# CML14 (Probable calcium-binding protein CML14), Arabidopsis thaliana

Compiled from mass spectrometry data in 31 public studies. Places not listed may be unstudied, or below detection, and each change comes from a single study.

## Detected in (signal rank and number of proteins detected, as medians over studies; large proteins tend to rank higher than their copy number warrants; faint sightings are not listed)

cultured cells; rank 470 of 3500 (3 studies, 310 to 1900)
whole plant; rank 910 of 4900 (3 studies, 470 to 2400)
root; rank 1200 of 6200 (2 studies, 530 to 1800)
cell suspension culture; rank 1200 of 4800 (1 study)
leaf; rank 1100 of 3000 (5 studies, 790 to 2100)
leaf epidermis; rank 1300 of 3700 (1 study)
seedling; rank 1700 of 4700 (11 studies, middle half 1300 to 2200)
leaf epidermis (Arabidopsis thaliana with Fusarium graminearum); rank 1600 of 3600 (1 study)
dry seed; rank 1500 of 2800 (1 study)
seed; rank 2500 of 7800 (1 study)
shoot; rank 2200 of 4400 (3 studies, 830 to 2200)

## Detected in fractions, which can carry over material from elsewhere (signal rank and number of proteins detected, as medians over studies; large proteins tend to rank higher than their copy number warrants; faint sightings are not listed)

cell suspension culture, soluble fraction; rank 1200 of 6000 (1 study)

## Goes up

Arabidopsis thaliana Col-0 plants | nitrogen starvation vs control with nitrogen | 1.5× (n=4)
Arabidopsis thaliana plants | nitrogen starvation vs control with nitrogen, in atg5 knockout | 1.7× (n=4)
Arabidopsis thaliana plants | nitrogen starvation vs control with nitrogen, in atg7 knockout | 1.6× (n=4)

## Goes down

Arabidopsis thaliana suspension cell cultures | phosphite vs phosphate-starved | 1.6× (n=4)
apoplastic cell wall-associated proteins extracted with CaCl2 from rosettes of Arabidopsis thaliana accession Col-0 | cold acclimation vs non-acclimated | 2.1× (n=4)

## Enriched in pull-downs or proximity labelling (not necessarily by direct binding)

anti-GFP pull-downs from leaves of adult Arabidopsis thaliana plants inoculated with Pseudomonas syringae pv. tomato DC3000 (HopZ1a) | YFP-RH3 pull-down vs untransformed control, Pst DC3000 (HopZ1a) inoculated | 3.2× (n=3)